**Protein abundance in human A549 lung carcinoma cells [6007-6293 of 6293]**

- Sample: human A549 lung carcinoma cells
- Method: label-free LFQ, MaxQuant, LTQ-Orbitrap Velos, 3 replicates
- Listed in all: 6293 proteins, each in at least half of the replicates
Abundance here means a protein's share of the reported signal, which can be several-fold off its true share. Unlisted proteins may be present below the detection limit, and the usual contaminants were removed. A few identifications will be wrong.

rank	gene	name	share (ppm)	detected in
6007	TNFAIP1	BTB/POZ domain-containing adapter for CUL3-mediated RhoA degradation protein 2	1.3	2/3
6008	SAV1	Protein salvador homolog 1	1.3	2/3
6009	CLCN6	H(+)/Cl(-) exchange transporter 6	1.3	2/3
6010	RHOF	Rho-related GTP-binding protein RhoF	1.3	2/3
6011	TRAPPC5	Trafficking protein particle complex subunit 5	1.3	2/3
6012	SLC27A1	Long-chain fatty acid transport protein 1	1.3	2/3
6013	SLC44A2	Choline transporter-like protein 2	1.3	3/3
6014	ASB6	Ankyrin repeat and SOCS box protein 6	1.3	2/3
6015	LIMK1	LIM domain kinase 1	1.3	2/3
6016	TECPR1	Tectonin beta-propeller repeat-containing protein 1	1.3	2/3
6017	MT-CO3	Cytochrome c oxidase subunit 3	1.3	2/3
6018	KRIT1	Krev interaction trapped protein 1	1.3	3/3
6019	METTL17	Ribosome assembly protein METTL17, mitochondrial	1.3	2/3
6020	FEM1B	Protein fem-1 homolog B	1.3	2/3
6021	GIT2	ARF GTPase-activating protein GIT2	1.3	3/3
6022	NKTR	NK-tumor recognition protein	1.3	2/3
6023	FBXW8	F-box/WD repeat-containing protein 8	1.3	3/3
6024	PNPLA4	Patatin-like phospholipase domain-containing protein 4	1.3	2/3
6025	MCUB	Calcium uniporter regulatory subunit MCUb, mitochondrial	1.3	2/3
6026	PANK3	Pantothenate kinase 3	1.3	2/3
6027	NCOA2	Nuclear receptor coactivator 2	1.3	2/3
6028	DIP2A	Disco-interacting protein 2 homolog A	1.3	2/3
6029	TARBP2	RISC-loading complex subunit TARBP2	1.3	2/3
6030	ANKRD27	Ankyrin repeat domain-containing protein 27	1.3	2/3
6031	TWSG1	Twisted gastrulation protein homolog 1	1.3	2/3
6032	SLC12A6	Solute carrier family 12 member 6	1.3	2/3
6033	ANTKMT	Adenine nucleotide translocase lysine N-methyltransferase	1.2	2/3
6034	DOCK11	Dedicator of cytokinesis protein 11	1.2	3/3
6035	ITGA1	Integrin alpha-1	1.2	3/3
6036	CD58	Lymphocyte function-associated antigen 3	1.2	2/3
6037	SUMF1	Formylglycine-generating enzyme	1.2	3/3
6038	FAM241A	Uncharacterized protein FAM241A	1.2	2/3
6039	HLA-E	HLA class I histocompatibility antigen, alpha chain E	1.2	2/3
6040	SCAP	Sterol regulatory element-binding protein cleavage-activating protein	1.2	2/3
6041	PRMT9	Protein arginine N-methyltransferase 9	1.2	3/3
6042	RSAD1	Radical S-adenosyl methionine domain-containing protein 1, mitochondrial	1.2	2/3
6043	TRAF3IP1	TRAF3-interacting protein 1	1.2	2/3
6044	CTDSPL	CTD small phosphatase-like protein	1.2	2/3
6045	CNTNAP1	Contactin-associated protein 1	1.2	3/3
6046	SEPHS2	Selenide, water dikinase 2	1.2	2/3
6047	TAF1B	TATA box-binding protein-associated factor RNA polymerase I subunit B	1.2	2/3
6048	AGPAT1	1-acyl-sn-glycerol-3-phosphate acyltransferase alpha	1.2	2/3
6049	PUS3	tRNA pseudouridine(38/39) synthase	1.2	2/3
6050	OBSL1	Obscurin-like protein 1	1.2	3/3
6051	D2HGDH	D-2-hydroxyglutarate dehydrogenase, mitochondrial	1.2	3/3
6052	SH2B1	SH2B adapter protein 1	1.2	2/3
6053	PLPP6	Polyisoprenoid diphosphate/phosphate phosphohydrolase PLPP6	1.2	3/3
6054	ZNHIT2	Zinc finger HIT domain-containing protein 2	1.2	2/3
6055	PSMB9	Proteasome subunit beta type-9	1.2	3/3
6056	RIN1	Ras and Rab interactor 1	1.2	2/3
6057	GRPEL2	GrpE protein homolog 2, mitochondrial	1.2	3/3
6058	LSM6	U6 snRNA-associated Sm-like protein LSm6	1.2	2/3
6059	RUFY2	RUN and FYVE domain-containing protein 2	1.2	3/3
6060	IFRD1	Interferon-related developmental regulator 1	1.2	2/3
6061	EVL	Ena/VASP-like protein	1.2	3/3
6062	CBLL1	E3 ubiquitin-protein ligase Hakai	1.2	2/3
6063	WDR7	WD repeat-containing protein 7	1.2	2/3
6064	CD38	ADP-ribosyl cyclase/cyclic ADP-ribose hydrolase 1	1.2	2/3
6065	MRGBP	MRG/MORF4L-binding protein	1.1	2/3
6066	THAP11	THAP domain-containing protein 11	1.1	2/3
6067	KLB	Beta-klotho	1.1	2/3
6068	NIBAN1	Protein Niban 1	1.1	2/3
6069	ABTB3	Ankyrin repeat- and BTB/POZ domain-containing protein 3	1.1	2/3
6070	CLIC3	Chloride intracellular channel protein 3	1.1	3/3
6071	PEX1	Peroxisomal ATPase PEX1	1.1	2/3
6072	MCAM	Cell surface glycoprotein MUC18	1.1	3/3
6073	FAAP100	Fanconi anemia core complex-associated protein 100	1.1	2/3
6074	GDF15	Growth/differentiation factor 15	1.1	2/3
6075	BRWD1	Bromodomain and WD repeat-containing protein 1	1.1	3/3
6076	SULF2	Extracellular sulfatase Sulf-2	1.1	2/3
6077	CDKN1B	Cyclin-dependent kinase inhibitor 1B	1.1	2/3
6078	RAB4B	Ras-related protein Rab-4B	1.1	3/3
6079	FAM133B	Protein FAM133B	1.1	2/3
6080	FIGNL1	Fidgetin-like protein 1	1.1	2/3
6081	GCAT	2-amino-3-ketobutyrate coenzyme A ligase, mitochondrial	1.1	3/3
6082	SNTA1	Alpha-1-syntrophin	1.1	2/3
6083	UGGT2	UDP-glucose:glycoprotein glucosyltransferase 2	1.1	3/3
6084	STX6	Syntaxin-6	1.1	2/3
6085	GDA	Guanine deaminase	1.1	3/3
6086	B4DRA4	Protein CUSTOS	1.1	2/3
6087	UGT2B17/UGT2B15	UDP-glucuronosyltransferase 2B17	1.1	2/3
6088	ARID3A	AT-rich interactive domain-containing protein 3A	1.1	2/3
6089	RAD54L2	Helicase ARIP4	1.1	2/3
6090	ACTMAP	Actin maturation protease	1.1	2/3
6091	PIGX	GPI alpha-1,4-mannosyltransferase I, stabilizing subunit	1.1	2/3
6092	SLC25A16	Solute carrier family 25 member 16	1.1	2/3
6093	PTPN3	Tyrosine-protein phosphatase non-receptor type 3	1.1	3/3
6094	SLC25A33	Solute carrier family 25 member 33	1.1	2/3
6095	RAB3A	Ras-related protein Rab-3A	1.1	2/3
6096	CRMP1	Dihydropyrimidinase-related protein 1	1	2/3
6097	COL6A2	Collagen alpha-2(VI) chain	1	3/3
6098	PUS10	tRNA pseudouridine synthase Pus10	1	2/3
6099	PRKAR2B	cAMP-dependent protein kinase type II-beta regulatory subunit	1	2/3
6100	POMGNT2	Protein O-linked-mannose beta-1,4-N-acetylglucosaminyltransferase 2	1	3/3
6101	IPMK	Inositol polyphosphate multikinase	1	2/3
6102	MTHFSD	Methenyltetrahydrofolate synthase domain-containing protein	1	2/3
6103	ATP5IF1	ATPase inhibitor, mitochondrial	1	3/3
6104	BAP1	Ubiquitin carboxyl-terminal hydrolase BAP1	1	2/3
6105	KIAA1143	Uncharacterized protein KIAA1143	1	2/3
6106	NRBP2	Nuclear receptor-binding protein 2	1	2/3
6107	TPST1	Protein-tyrosine sulfotransferase 1	1	2/3
6108	FBXO6	F-box only protein 6	1	2/3
6109	PLBD1	Phospholipase B-like 1	1	3/3
6110	METTL14	N(6)-adenosine-methyltransferase non-catalytic subunit METTL14	1	2/3
6111	RAB6B	Ras-related protein Rab-6B	1	2/3
6112	SMPD1	Sphingomyelin phosphodiesterase	1	3/3
6113	SMPDL3B	Acid sphingomyelinase-like phosphodiesterase 3b	1	2/3
6114	APOL2	Apolipoprotein L2	1	2/3
6115	VPS13B	Intermembrane lipid transfer protein VPS13B	1	3/3
6116	CASKIN2	Caskin-2	1	2/3
6117	CD320	CD320 antigen	1	2/3
6118	GPN2	GPN-loop GTPase 2	1	3/3
6119	RAB37	Ras-related protein Rab-37	0.99	2/3
6120	UBN2	Ubinuclein-2	0.99	2/3
6121	FGD3	FYVE, RhoGEF and PH domain-containing protein 3	0.98	2/3
6122	ICAM1	Intercellular adhesion molecule 1	0.97	2/3
6123	GALNT3	Polypeptide N-acetylgalactosaminyltransferase 3	0.97	3/3
6124	ZRSR2	U2 small nuclear ribonucleoprotein auxiliary factor 35 kDa subunit-related protein 2	0.97	3/3
6125	RAB33B	Ras-related protein Rab-33B	0.97	2/3
6126	SH3BGRL2	SH3 domain-binding glutamic acid-rich-like protein 2	0.96	2/3
6127	GHDC	GH3 domain-containing protein	0.96	2/3
6128	TFAP4	Transcription factor AP-4	0.96	2/3
6129	HABP4	Intracellular hyaluronan-binding protein 4	0.96	2/3
6130	ZNF574	Zinc finger protein 574	0.95	2/3
6131	HEPH	Hephaestin	0.95	2/3
6132	CD276	CD276 antigen	0.94	2/3
6133	ASGR2	Asialoglycoprotein receptor 2	0.94	2/3
6134	CIZ1	Cip1-interacting zinc finger protein	0.94	2/3
6135	CGNL1	Cingulin-like protein 1	0.93	2/3
6136	NEIL2	Endonuclease 8-like 2	0.93	2/3
6137	UBE2J2	Ubiquitin-conjugating enzyme E2 J2	0.92	2/3
6138	SUPT20H	Transcription factor SPT20 homolog	0.92	2/3
6139	SHPRH	E3 ubiquitin-protein ligase SHPRH	0.92	2/3
6140	EEIG2	EEIG family member 2	0.91	2/3
6141	DYNC2LI1	Cytoplasmic dynein 2 light intermediate chain 1	0.91	2/3
6142	CARD19	Caspase recruitment domain-containing protein 19	0.91	2/3
6143	PPCDC	Phosphopantothenoylcysteine decarboxylase	0.91	2/3
6144	ZFYVE19	Abscission/NoCut checkpoint regulator	0.91	3/3
6145	LDLRAP1	Low density lipoprotein receptor adapter protein 1	0.9	2/3
6146	PRSS21	Testisin	0.9	2/3
6147	METTL8	tRNA N(3)-cytidine methyltransferase METTL8, mitochondrial	0.9	2/3
6148	CPA4	Carboxypeptidase A4	0.89	2/3
6149	SNAP47	Synaptosomal-associated protein 47	0.88	2/3
6150	FMNL3	Formin-like protein 3	0.88	2/3
6151	MROH1	Maestro heat-like repeat-containing protein family member 1	0.88	2/3
6152	ARVCF	Splicing regulator ARVCF	0.87	3/3
6153	NGEF	Ephexin-1	0.86	2/3
6154	ACSM3	Acyl-coenzyme A synthetase ACSM3, mitochondrial	0.85	3/3
6155	TSPAN13	Tetraspanin-13	0.85	2/3
6156	JMY	Junction-mediating and -regulatory protein	0.85	2/3
6157	EPCAM	Epithelial cell adhesion molecule	0.85	2/3
6158	TRIM68	E3 ubiquitin-protein ligase TRIM68	0.84	2/3
6159	NADK	NAD kinase	0.84	2/3
6160	TFAP2C	Transcription factor AP-2 gamma	0.83	2/3
6161	INO80	Chromatin-remodeling ATPase INO80	0.82	2/3
6162	SDC4	Syndecan-4	0.82	3/3
6163	PEG3	Paternally-expressed gene 3 protein	0.82	3/3
6164	AHR	Aryl hydrocarbon receptor	0.82	2/3
6165	FSTL1	Follistatin-related protein 1	0.82	2/3
6166	EAF1	ELL-associated factor 1	0.8	2/3
6167	GON4L	GON-4-like protein	0.8	2/3
6168	PSMB10	Proteasome subunit beta type-10	0.8	2/3
6169	PRSS23	Serine protease 23	0.8	2/3
6170	CASP4	Caspase-4	0.8	2/3
6171	SERPINF1	Pigment epithelium-derived factor	0.79	3/3
6172	RUNDC1	RUN domain-containing protein 1	0.79	2/3
6173	JADE3	Protein Jade-3	0.79	2/3
6174	TYW3	tRNA wybutosine-synthesizing protein 3 homolog	0.79	2/3
6175	DKFZp667C0210	Uncharacterized protein DKFZp667C0210	0.79	2/3
6176	ANKRD44	Serine/threonine-protein phosphatase 6 regulatory ankyrin repeat subunit B	0.79	2/3
6177	RNF168	E3 ubiquitin-protein ligase RNF168	0.79	2/3
6178	RASA3	Ras GTPase-activating protein 3	0.78	2/3
6179	C1orf52	UPF0690 protein C1orf52	0.78	3/3
6180	FLCN	Folliculin	0.78	2/3
6181	FPGS	Folylpolyglutamate synthase, mitochondrial	0.78	3/3
6182	SDE2	Splicing regulator SDE2	0.78	2/3
6183	SELENOH	Selenoprotein H	0.77	3/3
6184	SOX9/SOX10	Transcription factor SOX-9	0.76	2/3
6185	CEP290	Centrosomal protein of 290 kDa	0.75	2/3
6186	TSPAN9	Tetraspanin-9	0.75	2/3
6187	CAB39L	Calcium-binding protein 39-like	0.74	2/3
6188	FBH1	F-box DNA helicase 1	0.74	2/3
6189	MED13	Mediator of RNA polymerase II transcription subunit 13	0.74	2/3
6190	ABHD2	Monoacylglycerol lipase ABHD2	0.74	3/3
6191	TMEM231	Transmembrane protein 231	0.73	2/3
6192	EIF2AK3	Eukaryotic translation initiation factor 2-alpha kinase 3	0.73	2/3
6193	MTNAP1	Mitochondrial nucleoid-associated protein 1	0.73	3/3
6194	AGO3	Protein argonaute-3	0.73	2/3
6195	DCUN1D3	DCN1-like protein 3	0.73	3/3
6196	OAS2	2'-5'-oligoadenylate synthase 2	0.73	2/3
6197	GJA1	Gap junction alpha-1 protein	0.73	2/3
6198	NAPRT	Nicotinate phosphoribosyltransferase	0.72	2/3
6199	TIMP2	Metalloproteinase inhibitor 2	0.72	2/3
6200	TTC39C	Tetratricopeptide repeat protein 39C	0.72	2/3
6201	CYHR1	Cysteine and histidine-rich protein 1	0.72	2/3
6202	NUDT11	Diphosphoinositol polyphosphate phosphohydrolase 3-beta	0.72	3/3
6203	SLC43A2	Large neutral amino acids transporter small subunit 4	0.72	2/3
6204	CDA	Cytidine deaminase	0.7	2/3
6205	RGL2	Ral guanine nucleotide dissociation stimulator-like 2	0.69	2/3
6206	GLB1L2	Beta-galactosidase-1-like protein 2	0.68	2/3
6207	SECISBP2L	Selenocysteine insertion sequence-binding protein 2-like	0.67	2/3
6208	CEP128	Centrosomal protein of 128 kDa	0.67	2/3
6209	ITPKC	Inositol-trisphosphate 3-kinase C	0.66	2/3
6210	PPP3CC	Serine/threonine-protein phosphatase 2B catalytic subunit gamma isoform	0.66	2/3
6211	CSTF2T	Cleavage stimulation factor subunit 2 tau variant	0.66	2/3
6212	C1orf122	Uncharacterized protein C1orf122	0.66	2/3
6213	WRAP73	WD repeat-containing protein WRAP73	0.66	2/3
6214	AS3MT	Arsenite methyltransferase	0.65	2/3
6215	SLC35E1	Solute carrier family 35 member E1	0.64	2/3
6216	TMPPE	Transmembrane protein with metallophosphoesterase domain	0.64	2/3
6217	CPM	Carboxypeptidase M	0.63	2/3
6218	MAPDA	N6-Methyl-AMP deaminase	0.63	2/3
6219	NAAA	N-acylethanolamine-hydrolyzing acid amidase	0.62	2/3
6220	PLAAT3	Phospholipase A and acyltransferase 3	0.61	2/3
6221	CAMK4	Calcium/calmodulin-dependent protein kinase type IV	0.61	2/3
6222	PRELID3B	PRELI domain containing protein 3B	0.6	2/3
6223	FYN	Tyrosine-protein kinase Fyn	0.6	2/3
6224	GPALPP1	GPALPP motifs-containing protein 1	0.6	2/3
6225	ZNF618	Zinc finger protein 618	0.6	2/3
6226	AGTPBP1	Cytosolic carboxypeptidase 1	0.6	2/3
6227	DPYD	Dihydropyrimidine dehydrogenase [NADP(+)]	0.59	2/3
6228	OSGEPL1	tRNA N6-adenosine threonylcarbamoyltransferase, mitochondrial	0.59	3/3
6229	PRR11	Proline-rich protein 11	0.59	2/3
6230	ERN1	Serine/threonine-protein kinase/endoribonuclease IRE1	0.58	2/3
6231	RNFT1	E3 ubiquitin-protein ligase RNFT1	0.57	2/3
6232	ZNF740	Zinc finger protein 740	0.57	2/3
6233	CERCAM	Inactive glycosyltransferase 25 family member 3	0.57	2/3
6234	OTULINL	Inactive ubiquitin thioesterase OTULINL	0.56	2/3
6235	ANK2	Ankyrin-2	0.56	3/3
6236	PLEKHA3	Pleckstrin homology domain-containing family A member 3	0.56	2/3
6237	CENPO	Centromere protein O	0.56	2/3
6238	BMP1	Bone morphogenetic protein 1	0.55	2/3
6239	DGLUCY	D-glutamate cyclase, mitochondrial	0.55	2/3
6240	NOS1AP	Carboxyl-terminal PDZ ligand of neuronal nitric oxide synthase protein	0.55	3/3
6241	MED25	Mediator of RNA polymerase II transcription subunit 25	0.54	2/3
6242	MKNK1	MAP kinase-interacting serine/threonine-protein kinase 1	0.53	2/3
6243	LPIN3	Phosphatidate phosphatase LPIN3	0.53	2/3
6244	AMACR	Alpha-methylacyl-CoA racemase	0.52	2/3
6245	DGKE	Diacylglycerol kinase epsilon	0.52	3/3
6246	RALGAPA2	Ral GTPase-activating protein subunit alpha-2	0.5	2/3
6247	ERO1B	ERO1-like protein beta	0.49	2/3
6248	ENPP4	Bis(5'-adenosyl)-triphosphatase ENPP4	0.48	2/3
6249	SNAPC4	snRNA-activating protein complex subunit 4	0.47	2/3
6250	AP3M2	AP-3 complex subunit mu-2	0.46	2/3
6251	CTSH	Pro-cathepsin H	0.46	2/3
6252	MTFR1L	Mitochondrial fission regulator 1-like	0.46	2/3
6253	KIAA0930	Uncharacterized protein KIAA0930	0.46	2/3
6254	PTPN7	Tyrosine-protein phosphatase non-receptor type 7	0.45	2/3
6255	MAP4K2	Mitogen-activated protein kinase kinase kinase kinase 2	0.44	2/3
6256	GM2A	Ganglioside GM2 activator	0.43	2/3
6257	CBLB	E3 ubiquitin-protein ligase CBL-B	0.42	3/3
6258	UBN1	Ubinuclein-1	0.41	2/3
6259	TAPBPL	Tapasin-related protein	0.41	2/3
6260	NEK1	Serine/threonine-protein kinase Nek1	0.4	2/3
6261	SHFL	Shiftless antiviral inhibitor of ribosomal frameshifting protein	0.38	2/3
6262	TAF1C	TATA box-binding protein-associated factor RNA polymerase I subunit C	0.38	2/3
6263	HID1	Protein HID1	0.38	3/3
6264	MUC1	Mucin-1	0.38	2/3
6265	SERGEF	Secretion-regulating guanine nucleotide exchange factor	0.37	2/3
6266	COL5A2	Collagen alpha-2(V) chain	0.35	2/3
6267	SDC2	Syndecan-2	0.35	2/3
6268	ACTL8	Actin-like protein 8	0.35	2/3
6269	DTWD1	tRNA-uridine aminocarboxypropyltransferase 1	0.35	2/3
6270	MNT	Max-binding protein MNT	0.33	2/3
6271	RAD51B	DNA repair protein RAD51 homolog 2	0.33	2/3
6272	SENP2	Sentrin-specific protease 2	0.32	2/3
6273	ZC3H6	Zinc finger CCCH domain-containing protein 6	0.31	2/3
6274	LDB1	LIM domain-binding protein 1	0.3	2/3
6275	MED30	Mediator of RNA polymerase II transcription subunit 30	0.3	2/3
6276	HERPUD1	Homocysteine-responsive endoplasmic reticulum-resident ubiquitin-like domain member 1 protein	0.29	2/3
6277	CORO2B	Coronin-2B	0.29	2/3
6278	GRHL2	Grainyhead-like protein 2 homolog	0.28	3/3
6279	ALKBH4	Alpha-ketoglutarate-dependent dioxygenase alkB homolog 4	0.28	2/3
6280	HCLS1	Hematopoietic lineage cell-specific protein	0.27	2/3
6281	NPR2	Atrial natriuretic peptide receptor 2	0.23	2/3
6282	TMEM50B	Transmembrane protein 50B	0.23	2/3
6283	RAB2B	Ras-related protein Rab-2B	0.19	2/3
6284	GRTP1	Growth hormone-regulated TBC protein 1	0.18	2/3
6285	SERPINB5	Serpin B5	0.18	2/3
6286	BNIP3	BCL2/adenovirus E1B 19 kDa protein-interacting protein 3	0.17	2/3
6287	SLC6A15	Sodium-dependent neutral amino acid transporter B(0)AT2	0.16	2/3
6288	TMOD2	Tropomodulin-2	0.16	2/3
6289	ZNF655	Zinc finger protein 655	0.15	2/3
6290	CYB561	Transmembrane ascorbate-dependent reductase CYB561	0.14	2/3
6291	SYTL2	Synaptotagmin-like protein 2	0.14	2/3
6292	ZNF516	Zinc finger protein 516	0.11	2/3
6293	MYPN	Myopalladin	0.047	2/3